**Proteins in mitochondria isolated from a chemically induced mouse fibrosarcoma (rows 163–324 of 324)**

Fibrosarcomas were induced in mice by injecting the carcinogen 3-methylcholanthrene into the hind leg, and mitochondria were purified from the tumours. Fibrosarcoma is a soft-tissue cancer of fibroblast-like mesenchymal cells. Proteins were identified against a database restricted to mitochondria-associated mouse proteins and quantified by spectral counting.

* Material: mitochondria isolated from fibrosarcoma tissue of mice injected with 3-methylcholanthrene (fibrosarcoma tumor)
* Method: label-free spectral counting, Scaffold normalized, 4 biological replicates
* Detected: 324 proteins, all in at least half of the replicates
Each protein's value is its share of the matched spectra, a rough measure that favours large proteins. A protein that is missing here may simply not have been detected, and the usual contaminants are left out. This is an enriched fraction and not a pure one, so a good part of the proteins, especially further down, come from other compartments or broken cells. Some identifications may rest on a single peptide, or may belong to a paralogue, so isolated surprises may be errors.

| gene | description | share (%) | seen in |
| --- | --- | --- | --- |
| Fam162a | Protein FAM162A | 0.15 | 4/4 |
| Pycr1 | Pyrroline-5-carboxylate reductase 1, mitochondrial | 0.15 | 4/4 |
| Acadl | Long-chain specific acyl-CoA dehydrogenase, mitochondrial | 0.15 | 3/4 |
| Hk1 | Hexokinase-1 | 0.14 | 3/4 |
| Ltf | Lactotransferrin | 0.14 | 3/4 |
| Lmna | Prelamin-A/C | 0.14 | 3/4 |
| Plod3 | Multifunctional procollagen lysine hydroxylase and glycosyltransferase LH3 | 0.14 | 3/4 |
| Pzp | Pregnancy zone protein | 0.14 | 3/4 |
| Stoml2 | Stomatin-like protein 2, mitochondrial | 0.14 | 4/4 |
| Trap1 | Heat shock protein 75 kDa, mitochondrial | 0.14 | 4/4 |
| Aldoa | Fructose-bisphosphate aldolase A | 0.14 | 3/4 |
| Hibadh | 3-hydroxyisobutyrate dehydrogenase, mitochondrial | 0.14 | 4/4 |
| Rab5a | Ras-related protein Rab-5A | 0.14 | 4/4 |
| Eef1g | Elongation factor 1-gamma | 0.13 | 3/4 |
| Atp6v0c | V-type proton ATPase 16 kDa proteolipid subunit c | 0.13 | 3/4 |
| Sucla2 | Succinate--CoA ligase [ADP-forming] subunit beta, mitochondrial | 0.13 | 3/4 |
| Apoo | MICOS complex subunit Mic26 | 0.13 | 2/4 |
| Uggt1 | UDP-glucose:glycoprotein glucosyltransferase 1 | 0.13 | 4/4 |
| Uqcr10 | Cytochrome b-c1 complex subunit 9 | 0.13 | 4/4 |
| Echs1 | Enoyl-CoA hydratase, mitochondrial | 0.13 | 4/4 |
| Nipsnap2 | Protein NipSnap homolog 2 | 0.13 | 4/4 |
| Mtx2 | Metaxin-2 | 0.13 | 4/4 |
| Apool | MICOS complex subunit Mic27 | 0.13 | 4/4 |
| Acot2 | Acyl-coenzyme A thioesterase 2, mitochondrial | 0.12 | 4/4 |
| Siglec1 | Sialoadhesin | 0.12 | 4/4 |
| Mrps5 | Small ribosomal subunit protein uS5m | 0.12 | 4/4 |
| Mtx1 | Metaxin-1 | 0.12 | 4/4 |
| Mrc2 | C-type mannose receptor 2 | 0.12 | 3/4 |
| Timm44 | Mitochondrial import inner membrane translocase subunit TIM44 | 0.12 | 3/4 |
| Mtarc2 | Mitochondrial amidoxime reducing component 2 | 0.11 | 4/4 |
| Rab10 | Ras-related protein Rab-10 | 0.11 | 3/4 |
| Pdia3 | Protein disulfide-isomerase A3 | 0.11 | 4/4 |
| Rac1 | Ras-related C3 botulinum toxin substrate 1 | 0.11 | 3/4 |
| Ndufb4 | NADH dehydrogenase [ubiquinone] 1 beta subcomplex subunit 4 | 0.11 | 4/4 |
| Lcn2 | Neutrophil gelatinase-associated lipocalin | 0.11 | 3/4 |
| Hpx | Hemopexin | 0.11 | 3/4 |
| Tomm70 | Mitochondrial import receptor subunit TOM70 | 0.11 | 4/4 |
| Dap3 | Small ribosomal subunit protein mS29 | 0.11 | 4/4 |
| Sdhb | Succinate dehydrogenase [ubiquinone] iron-sulfur subunit, mitochondrial | 0.11 | 3/4 |
| Anxa5 | Annexin A5 | 0.11 | 4/4 |
| Cbr2 | Carbonyl reductase [NADPH] 2 | 0.11 | 4/4 |
| Atp1a1 | Sodium/potassium-transporting ATPase subunit alpha-1 | 0.11 | 2/4 |
| Mrpl9 | Large ribosomal subunit protein bL9m | 0.1 | 3/4 |
| Ndufs4 | NADH dehydrogenase [ubiquinone] iron-sulfur protein 4, mitochondrial | 0.1 | 3/4 |
| Maoa | Amine oxidase [flavin-containing] A | 0.1 | 3/4 |
| Mrpl10 | Large ribosomal subunit protein uL10m | 0.1 | 3/4 |
| Ehd2 | EH domain-containing protein 2 | 0.1 | 3/4 |
| Etfb | Electron transfer flavoprotein subunit beta | 0.1 | 3/4 |
| Atp5mj | ATP synthase F(0) complex subunit j, mitochondrial | 0.1 | 3/4 |
| Rpl18 | Large ribosomal subunit protein eL18 | 0.1 | 3/4 |
| Dhrs1 | Dehydrogenase/reductase SDR family member 1 | 0.1 | 3/4 |
| Ssbp1 | Single-stranded DNA-binding protein, mitochondrial | 0.1 | 3/4 |
| Ap2m1 | AP-2 complex subunit mu | 0.1 | 3/4 |
| Ndufb6 | NADH dehydrogenase [ubiquinone] 1 beta subcomplex subunit 6 | 0.098 | 2/4 |
| Rpl17 | Large ribosomal subunit protein uL22 | 0.098 | 2/4 |
| Chil3 | Chitinase-like protein 3 | 0.096 | 2/4 |
| Tf | Serotransferrin | 0.096 | 2/4 |
| Ganab | Neutral alpha-glucosidase AB | 0.089 | 3/4 |
| Rps7 | Small ribosomal subunit protein eS7 | 0.089 | 3/4 |
| Rpl3 | Large ribosomal subunit protein uL3 | 0.089 | 4/4 |
| Arpc4 | Actin-related protein 2/3 complex subunit 4 | 0.089 | 3/4 |
| Vat1 | Synaptic vesicle membrane protein VAT-1 homolog | 0.089 | 4/4 |
| Tamm41 | Phosphatidate cytidylyltransferase, mitochondrial | 0.089 | 4/4 |
| Mtch1 | Mitochondrial carrier homolog 1 | 0.089 | 3/4 |
| Acsf2 | Medium-chain acyl-CoA ligase ACSF2, mitochondrial | 0.089 | 4/4 |
| Letm1 | Mitochondrial proton/calcium exchanger protein | 0.089 | 3/4 |
| mt-Nd2 | NADH-ubiquinone oxidoreductase chain 2 | 0.089 | 3/4 |
| Rpl15 | Large ribosomal subunit protein eL15 | 0.089 | 4/4 |
| Ttn | Titin | 0.089 | 3/4 |
| Naga | Alpha-N-acetylgalactosaminidase | 0.083 | 3/4 |
| Vim | Vimentin | 0.083 | 4/4 |
| Prdx3 | Thioredoxin-dependent peroxide reductase, mitochondrial | 0.083 | 4/4 |
| Mrps35 | Small ribosomal subunit protein mS35 | 0.083 | 4/4 |
| Lcp1 | Plastin-2 | 0.083 | 3/4 |
| Aldh1l2 | Mitochondrial 10-formyltetrahydrofolate dehydrogenase | 0.083 | 4/4 |
| Abcb7 | Iron-sulfur clusters transporter ABCB7, mitochondrial | 0.083 | 2/4 |
| Tmem126a | Transmembrane protein 126A | 0.081 | 3/4 |
| Lap3 | Cytosol aminopeptidase | 0.081 | 3/4 |
| Coro1a | Coronin-1A | 0.081 | 3/4 |
| Anxa6 | Annexin A6 | 0.081 | 3/4 |
| Kgd4 | Alpha-ketoglutarate dehydrogenase component 4 | 0.077 | 3/4 |
| Mrps6 | Small ribosomal subunit protein bS6m | 0.077 | 4/4 |
| Hmgb1 | High mobility group protein B1 | 0.077 | 3/4 |
| Mccc1 | Methylcrotonoyl-CoA carboxylase subunit alpha, mitochondrial | 0.077 | 4/4 |
| Uqcrb | Cytochrome b-c1 complex subunit 7 | 0.077 | 4/4 |
| Naxe | NAD(P)H-hydrate epimerase | 0.077 | 3/4 |
| Pdk1 | [Pyruvate dehydrogenase (acetyl-transferring)] kinase isozyme 1, mitochondrial | 0.077 | 3/4 |
| Dync1h1 | Cytoplasmic dynein 1 heavy chain 1 | 0.077 | 4/4 |
| Ran | GTP-binding nuclear protein Ran | 0.077 | 4/4 |
| H3-5 | Histone H3.3C | 0.077 | 3/4 |
| Rpl21 | Large ribosomal subunit protein eL21 | 0.077 | 3/4 |
| Dnajc11 | DnaJ homolog subfamily C member 11 | 0.077 | 3/4 |
| Cox5b | Cytochrome c oxidase subunit 5B, mitochondrial | 0.074 | 3/4 |
| Bcat2 | Branched-chain-amino-acid aminotransferase, mitochondrial | 0.074 | 3/4 |
| Ndufb10 | NADH dehydrogenase [ubiquinone] 1 beta subcomplex subunit 10 | 0.07 | 2/4 |
| Ehd1 | EH domain-containing protein 1 | 0.07 | 2/4 |
| Eci1 | Enoyl-CoA delta isomerase 1, mitochondrial | 0.07 | 2/4 |
| Ndufs7 | NADH dehydrogenase [ubiquinone] iron-sulfur protein 7, mitochondrial | 0.068 | 3/4 |
| Atp5if1 | ATPase inhibitor, mitochondrial | 0.068 | 3/4 |
| Yme1l1 | ATP-dependent zinc metalloprotease YME1L1 | 0.068 | 3/4 |
| Mrpl15 | Large ribosomal subunit protein uL15m | 0.068 | 3/4 |
| Dcakd | Dephospho-CoA kinase domain-containing protein | 0.068 | 3/4 |
| Micos13 | MICOS complex subunit MIC13 | 0.068 | 3/4 |
| Tln1 | Talin-1 | 0.068 | 3/4 |
| Tfrc | Transferrin receptor protein 1 | 0.065 | 2/4 |
| Mrps34 | Small ribosomal subunit protein mS34 | 0.065 | 2/4 |
| Tcp1 | T-complex protein 1 subunit alpha | 0.065 | 2/4 |
| Etfdh | Electron transfer flavoprotein-ubiquinone oxidoreductase, mitochondrial | 0.065 | 2/4 |
| Mtatp6 | ATP synthase F(0) complex subunit a | 0.065 | 2/4 |
| H2-D1 | H-2 class I histocompatibility antigen, D-D alpha chain | 0.048 | 2/4 |
| Vcp | Transitional endoplasmic reticulum ATPase | 0.048 | 2/4 |
| Flna | Filamin-A | 0.048 | 2/4 |
| Ctsb | Cathepsin B | 0.048 | 2/4 |
| Gdi2 | Rab GDP dissociation inhibitor beta | 0.048 | 2/4 |
| Man2a1 | Alpha-mannosidase 2 | 0.048 | 2/4 |
| Rpl7 | Large ribosomal subunit protein uL30 | 0.048 | 2/4 |
| Ctsd | Cathepsin D | 0.048 | 2/4 |
| F13a1 | Coagulation factor XIII A chain | 0.048 | 2/4 |
| Mrpl39 | Large ribosomal subunit protein mL39 | 0.048 | 2/4 |
| Eno1 | Alpha-enolase | 0.048 | 2/4 |
| Ndufb8 | NADH dehydrogenase [ubiquinone] 1 beta subcomplex subunit 8, mitochondrial | 0.048 | 2/4 |
| Acads | Short-chain specific acyl-CoA dehydrogenase, mitochondrial | 0.048 | 2/4 |
| Cycs | Cytochrome c, somatic | 0.048 | 2/4 |
| Tbrg4 | FAST kinase domain-containing protein 4 | 0.048 | 2/4 |
| Dbt | Lipoamide acyltransferase component of branched-chain alpha-keto acid dehydrogenase complex, mitochondrial | 0.048 | 2/4 |
| Coq6 | Ubiquinone biosynthesis monooxygenase COQ6, mitochondrial | 0.041 | 2/4 |
| Nt5dc3 | 5'-nucleotidase domain-containing protein 3 | 0.041 | 2/4 |
| Fam210a | Protein FAM210A | 0.041 | 2/4 |
| Mrps22 | Small ribosomal subunit protein mS22 | 0.041 | 2/4 |
| Idh3g | Isocitrate dehydrogenase [NAD] subunit gamma 1, mitochondrial | 0.041 | 2/4 |
| Rplp0 | Large ribosomal subunit protein uL10 | 0.041 | 2/4 |
| Mccc2 | Methylcrotonoyl-CoA carboxylase beta chain, mitochondrial | 0.041 | 2/4 |
| Ndufa13 | NADH dehydrogenase [ubiquinone] 1 alpha subcomplex subunit 13 | 0.041 | 2/4 |
| Oxct1 | Succinyl-CoA:3-ketoacid coenzyme A transferase 1, mitochondrial | 0.041 | 2/4 |
| Ndufa5 | NADH dehydrogenase [ubiquinone] 1 alpha subcomplex subunit 5 | 0.041 | 2/4 |
| Ppa2 | Inorganic pyrophosphatase 2, mitochondrial | 0.041 | 2/4 |
| Emc1 | ER membrane protein complex subunit 1 | 0.041 | 2/4 |
| Fech | Ferrochelatase, mitochondrial | 0.041 | 2/4 |
| Rpl32 | Large ribosomal subunit protein eL32 | 0.041 | 2/4 |
| Lactb | Serine beta-lactamase-like protein LACTB, mitochondrial | 0.035 | 2/4 |
| Thy1 | Thy-1 membrane glycoprotein | 0.035 | 2/4 |
| Mogs | Mannosyl-oligosaccharide glucosidase | 0.035 | 2/4 |
| Mrps27 | Small ribosomal subunit protein mS27 | 0.035 | 2/4 |
| Septin7 | Septin-7 | 0.035 | 2/4 |
| Ndufa8 | NADH dehydrogenase [ubiquinone] 1 alpha subcomplex subunit 8 | 0.035 | 2/4 |
| Sod2 | Superoxide dismutase [Mn], mitochondrial | 0.035 | 2/4 |
| Mrpl12 | Large ribosomal subunit protein bL12m | 0.033 | 2/4 |
| Acsf3 | Malonate--CoA ligase ACSF3, mitochondrial | 0.033 | 2/4 |
| Tpp1 | Tripeptidyl-peptidase 1 | 0.033 | 2/4 |
| Poldip2 | Polymerase delta-interacting protein 2 | 0.033 | 2/4 |
| S100a8 | Protein S100-A8 | 0.033 | 2/4 |
| Actn2 | Alpha-actinin-2 | 0.033 | 2/4 |
| Mtnd1 | NADH-ubiquinone oxidoreductase chain 1 | 0.033 | 2/4 |
| Chchd3 | MICOS complex subunit Mic19 | 0.033 | 2/4 |
| Rps4x | Small ribosomal subunit protein eS4 | 0.033 | 2/4 |
| Mfn1 | Mitofusin-1 | 0.033 | 2/4 |
| Hexb | Beta-hexosaminidase subunit beta | 0.033 | 2/4 |
| Serpina1e | Alpha-1-antitrypsin 1-5 | 0.033 | 2/4 |
| Ivd | Isovaleryl-CoA dehydrogenase, mitochondrial | 0.033 | 2/4 |
| Pgam1 | Phosphoglycerate mutase 1 | 0.033 | 2/4 |
| Decr1 | 2,4-dienoyl-CoA reductase [(3E)-enoyl-CoA-producing], mitochondrial | 0.033 | 2/4 |
| Eif2s3x | Eukaryotic translation initiation factor 2 subunit 3, X-linked | 0.033 | 2/4 |